Pnn Pinin in Mus musculus (entries 1 to 204 of 408)

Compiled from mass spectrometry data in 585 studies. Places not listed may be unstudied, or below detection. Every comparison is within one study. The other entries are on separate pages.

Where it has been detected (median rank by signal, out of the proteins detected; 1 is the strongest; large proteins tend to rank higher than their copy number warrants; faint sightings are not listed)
- colon epithelium (Mus musculus with Citrobacter rodentium) — rank 350 of 6300 (1 study)
- B cells — rank 360 of 6000 (3 studies, 310 to 1000)
- embryo head — rank 450 of 7400 (1 study)
- ML-1 cells — rank 460 of 7000 (1 study)
- hepatoma cells — rank 530 of 8600 (1 study)
- lymph node T cells — rank 480 of 7000 (1 study)
- blood progenitor cells — rank 540 of 8300 (1 study)
- MH22a cells — rank 520 of 6300 (1 study)
- induced regulatory T cells — rank 430 of 3800 (1 study)
- lung adenocarcinoma cells — rank 550 of 5500 (1 study)
- bone marrow inflammatory monocytes — rank 620 of 6700 (1 study)
- inhibitory forebrain neurons — rank 480 of 3800 (1 study)
- cerebral microvessels — rank 380 of 2300 (1 study)
- Th2 cells — rank 690 of 7200 (2 studies, 650 to 730)
- hematopoietic stem cells — rank 600 of 5100 (2 studies, 480 to 720)
- E0771 cells — rank 660 of 6000 (1 study)
- somites — rank 750 of 7500 (1 study)
- cortical GFP-negative cells — rank 540 of 3900 (2 studies)
- T cells — rank 690 of 6100 (3 studies, 350 to 1000)
- kidney medullary cells — rank 580 of 4200 (1 study)
- spermatogonia — rank 690 of 5900 (2 studies, 660 to 720)
- mIMCD-3 cells — rank 640 of 5100 (2 studies, 630 to 640)
- naive CD8+ T cells — rank 620 of 4700 (2 studies, 530 to 720)
- spermatocytes — rank 760 of 7000 (1 study)
- anterior presomitic mesoderm — rank 800 of 7500 (1 study)
- posterior presomitic mesoderm — rank 810 of 7400 (1 study)
- spleen B cells — rank 740 of 5900 (2 studies, 680 to 800)
- activated CD4+ T cells — rank 660 of 4600 (2 studies, 430 to 900)
- activated splenocytes — rank 700 of 5000 (1 study)
- LLC cells — rank 730 of 5500 (1 study)
- naive CD4+ T cells — rank 590 of 3500 (4 studies, 300 to 1000)
- MutuDC cells — rank 820 of 6400 (1 study)
- primary myoblasts — rank 740 of 5000 (2 studies, 690 to 780)
- Hoxb8-FL cells — rank 530 of 2600 (1 study)
- natural killer cells — rank 710 of 4600 (1 study)
- marginal zone B cells — rank 740 of 4900 (1 study)
- splenic marginal zone B cells — rank 740 of 4900 (1 study)
- CD4+ T cells — rank 830 of 6100 (9 studies, middle half 420 to 930)
- B16-F10 cells — rank 910 of 7400 (1 study)
- spinal cord neural stem cells — rank 780 of 5400 (1 study)
- J774A.1 cells — rank 820 of 5900 (1 study)
- RIL-175 cells — rank 470 of 1900 (1 study)
- lung tumor-derived cells — rank 460 of 1800 (1 study)
- Neuro-2a cells — rank 780 of 5200 (4 studies, 540 to 1100)
- CGR8 cells — rank 840 of 6000 (1 study)
- MEF cells — rank 780 of 5100 (1 study)
- Hoxb8 progenitor cells — rank 760 of 4800 (1 study)
- blood basophils — rank 670 of 3700 (1 study)
- spleen T cells — rank 650 of 3300 (1 study)
- AML cells — rank 850 of 5600 (1 study)
- CD8+ T cells — rank 930 of 6500 (15 studies, middle half 790 to 1300)
- pancreatic epithelial cells — rank 850 of 5400 (1 study)
- intestine — rank 1000 of 7600 (3 studies, 1000 to 2200)
- femur — rank 940 of 6200 (1 study)
- neocortex — rank 850 of 5100 (1 study)
- preMegE bone marrow progenitors — rank 780 of 4200 (1 study)
- cortical neurons — rank 920 of 5800 (6 studies, 690 to 3400)
- fibroblasts — rank 970 of 6400 (2 studies, 910 to 1000)
- head — rank 940 of 5800 (1 study)
- preCFU-E bone marrow progenitors — rank 830 of 4400 (1 study)
- spinal cord stem cell cultures — rank 890 of 4900 (1 study)
- neural progenitor cells — rank 870 of 4600 (2 studies, 790 to 950)
- lung fibroblasts — rank 1100 of 7100 (1 study)
- BMA3.1A7 cells — rank 970 of 5500 (1 study)
- GT1-7 cells — rank 850 of 4200 (1 study)
- CLU177 cells — rank 850 of 4100 (1 study)
- round spermatids — rank 1000 of 6100 (2 studies, 700 to 1400)
- dentate gyrus granule cell layer — rank 820 of 3700 (1 study)
- hematopoietic progenitor cells — rank 1100 of 6600 (1 study)
- lineage-negative bone marrow cells — rank 850 of 4000 (1 study)
- forebrain — rank 1200 of 7600 (1 study)
- mast cells — rank 1200 of 6600 (1 study)
- pelvis — rank 1100 of 6100 (1 study)
- glomerular endothelial cells — rank 910 of 4000 (1 study)
- leukemia stem cells — rank 1100 of 6100 (2 studies)
- bone marrow pro/pre-B cells — rank 940 of 4200 (1 study)
- gastruloids — rank 1000 of 5000 (1 study)
- pre-B cells — rank 800 of 3000 (2 studies, 780 to 820)
- cortical projection neurons — rank 550 of 1400 (1 study)
- peritoneal exudate cells — rank 1000 of 4700 (1 study)
- small cell lung cancer cells — rank 1100 of 5700 (1 study)
- forearm bone — rank 1200 of 6400 (1 study)
- cortical neurons (Mus musculus with West Nile virus) — rank 1000 of 4800 (1 study)
- B16 cells — rank 1100 of 5600 (1 study)
- T-cell blasts — rank 980 of 4100 (1 study)
- peritoneal mast cells — rank 1000 of 4700 (1 study)
- intestinal crypts — rank 940 of 3800 (2 studies, 890 to 990)
- embryonic stem cells — rank 1100 of 5000 (25 studies, middle half 990 to 1300)
- lung tumor — rank 1100 of 5000 (2 studies, 720 to 1500)
- activated B cells — rank 1400 of 7800 (2 studies, 970 to 1800)
- bone marrow neutrophils — rank 990 of 4000 (3 studies, 850 to 1600)
- LM3 cells — rank 1200 of 5800 (1 study)
- Th17 cells — rank 1100 of 4600 (2 studies, 720 to 1400)
- dendritic cells — rank 380 of 560 (1 study)
- bone marrow monocytes — rank 1000 of 4100 (1 study)
- spleen — rank 1400 of 7000 (10 studies, middle half 990 to 2000)
- intestinal organoids — rank 1100 of 4600 (3 studies, 1000 to 3000)
- thalamus — rank 1600 of 8800 (1 study)
- ovary — rank 1400 of 6900 (2 studies, 1200 to 1600)
- colon epithelial cells — rank 1100 of 4700 (5 studies, 1000 to 2600)
- diaphragm — rank 1300 of 6100 (1 study)
- spinal cord macrophages — rank 1500 of 8400 (1 study)
- forebrain excitatory neurons — rank 1200 of 4700 (1 study)
- ileum — rank 1300 of 6100 (1 study)
- cytotoxic T cells — rank 1400 of 6600 (5 studies, 1100 to 1500)
- Ba/F3 cells — rank 1200 of 4900 (3 studies, 770 to 1400)
- immortalized bone marrow-derived macrophages — rank 1200 of 4400 (5 studies, 850 to 1500)
- jejunum — rank 1500 of 6700 (2 studies, 1400 to 1500)
- colon (Mus musculus with Citrobacter rodentium) — rank 1200 of 4700 (1 study)
- liver sinusoidal endothelial cells — rank 1400 of 6500 (1 study)
- mesangial cells — rank 1100 of 3500 (1 study)
- IMG microglial cells — rank 1600 of 7700 (2 studies, 1100 to 2100)
- RAW264.7 cells — rank 1300 of 4900 (5 studies, 720 to 1600)
- tail tendon — rank 880 of 2300 (1 study)
- NIH-3T3 cells — rank 1300 of 4900 (7 studies, 710 to 1400)
- EpH4 cells — rank 780 of 1800 (1 study)
- retina — rank 1000 of 3100 (15 studies, middle half 760 to 1600)
- pluripotent stem cells — rank 1600 of 7000 (1 study)
- pancreatic cancer cells — rank 1600 of 7100 (1 study)
- blastocyst — rank 1200 of 4400 (3 studies, 990 to 1300)
- microglia — rank 1400 of 5800 (8 studies, middle half 1100 to 1900)
- distal colon — rank 1500 of 6000 (1 study)
- Pfa1 cells — rank 1200 of 4100 (1 study)
- tenocytes — rank 1500 of 6200 (1 study)
- thymus — rank 1700 of 7900 (2 studies, 1100 to 2300)
- proximal colon — rank 1500 of 5900 (1 study)
- Pfa1 embryonic fibroblasts — rank 840 of 1900 (1 study)
- oocytes — rank 1400 of 4700 (2 studies, 1200 to 1500)
- BV-2 cells — rank 1600 of 6000 (5 studies, 240 to 1900)
- alveolar type 2 cells — rank 1200 of 3700 (1 study)
- Y1 cells — rank 1200 of 3400 (1 study)
- neural stem cells — rank 1200 of 3600 (4 studies, 720 to 2700)
- osteoclasts — rank 1200 of 3400 (1 study)
- astrocytes — rank 1700 of 6800 (2 studies, 1600 to 1800)
- muscle satellite cells — rank 1100 of 2700 (1 study)
- intestinal epithelial cells — rank 1800 of 7300 (1 study)
- kidney glomerulus — rank 1900 of 8800 (1 study)
- immortalized macrophages — rank 1200 of 3400 (2 studies, 1100 to 1300)
- primary neurons — rank 2000 of 9200 (1 study)
- neural retina — rank 1700 of 6200 (2 studies, 1400 to 1900)
- cardiac endothelial cells — rank 980 of 2100 (1 study)
- lung neutrophils — rank 1300 of 4000 (2 studies, 1300 to 1400)
- glomerulus — rank 1600 of 5100 (4 studies, 1400 to 1800)
- bone marrow-derived macrophages — rank 1600 of 5600 (10 studies, middle half 1500 to 2000)
- cardiac outflow tract — rank 1700 of 6200 (1 study)
- fetal liver HSPCs — rank 1400 of 3800 (1 study)
- cancer-associated fibroblasts — rank 1600 of 5500 (1 study)
- Hoxb8-derived neutrophils — rank 1400 of 3900 (1 study)
- Hoxb8-derived macrophages — rank 1500 of 4300 (1 study)
- macrophages — rank 1700 of 5500 (2 studies, 1200 to 2100)
- type II pneumocytes — rank 910 of 1600 (1 study)
- hepatocytes — rank 1700 of 5300 (4 studies, 920 to 2200)
- skin fibroblasts — rank 1700 of 5400 (1 study)
- cerebellum — rank 1700 of 5700 (8 studies, middle half 1500 to 1900)
- small intestine epithelium — rank 1500 of 4200 (2 studies, 940 to 2100)
- AML12 cells — rank 1500 of 4100 (3 studies, 990 to 1600)
- 3T3-L1 adipocytes — rank 1300 of 3000 (1 study)
- embryonic fibroblasts — rank 1700 of 5000 (25 studies, middle half 1100 to 1900)
- back skin — rank 1400 of 3600 (1 study)
- cecal submucosal edema — rank 1100 of 2100 (1 study)
- hippocampal CA pyramidal cell layer — rank 1500 of 3800 (1 study)
- testis — rank 1900 of 5900 (7 studies, 590 to 3600)
- large intestine — rank 2100 of 7300 (1 study)
- reprogrammed hepatocytes — rank 1500 of 3800 (1 study)
- embryo — rank 1800 of 5400 (2 studies, 910 to 2700)
- gastric epithelial cells — rank 1600 of 4400 (1 study)
- neuroblastoma tumor — rank 2200 of 8200 (2 studies, 1500 to 3000)
- liver-recruited macrophages — rank 1700 of 4600 (1 study)
- splenic red pulp macrophages — rank 2000 of 6400 (1 study)
- bone marrow-derived dendritic cells — rank 1400 of 3200 (1 study)
- LSK hematopoietic stem and progenitor cells — rank 990 of 1500 (1 study)
- blood myeloid cells — rank 2000 of 6000 (1 study)
- brain — rank 2000 of 6000 (28 studies, middle half 1600 to 2900)
- stomach — rank 2200 of 7700 (3 studies, 2200 to 3500)
- synovial fluid cells — rank 1400 of 3100 (1 study)
- preosteoclasts — rank 1900 of 5600 (1 study)
- forepaw — rank 1500 of 3500 (1 study)
- activated T cells — rank 1200 of 2300 (1 study)
- calvaria — rank 1800 of 4600 (1 study)
- heart left ventricle — rank 1600 of 4000 (2 studies, 1100 to 2200)
- pancreatic cancer organoids — rank 1900 of 5100 (1 study)
- muscle stem cells — rank 2000 of 5900 (2 studies, 1800 to 2200)
- splenic CD4+ T cells — rank 1100 of 1700 (1 study)
- cortical thymic epithelial cells — rank 1400 of 2900 (1 study)
- peritoneal macrophages — rank 2200 of 6800 (1 study)
- skeletal muscle — rank 1900 of 5100 (4 studies, 1200 to 4000)
- iKras PDAC cells — rank 1900 of 5100 (1 study)
- lung — rank 2000 of 5700 (18 studies, middle half 1600 to 2500)
- MIN6 cells — rank 2000 of 5600 (2 studies, 1800 to 2200)
- Paneth cells (Mus musculus with Salmonella enterica) — rank 1800 of 4600 (1 study)
- bone marrow — rank 1800 of 4400 (4 studies, 900 to 2200)
- cortical cultures — rank 1400 of 2700 (2 studies, 530 to 2300)
- Paneth cells — rank 1900 of 4600 (1 study)
- glomeruli — rank 2800 of 9700 (1 study)
- pancreatic islets — rank 2200 of 5900 (5 studies, 1600 to 4700)
- dorsal root ganglion macrophages — rank 1200 of 1900 (1 study)
- cerebral cortex — rank 2000 of 5000 (11 studies, middle half 1700 to 2500)
- calvarial osteoblasts — rank 2000 of 4800 (1 study)
- C2C12 cells — rank 2200 of 6100 (2 studies, 1900 to 2500)
- olfactory bulb — rank 1700 of 3600 (3 studies, 1400 to 1900)
- mammary tumor cells — rank 1500 of 2800 (2 studies, 1300 to 1700)
- NSC-34 cells — rank 2300 of 6300 (1 study)
- nucleus pulposus — rank 1900 of 4300 (1 study)
- pericytes — rank 2000 of 5000 (1 study)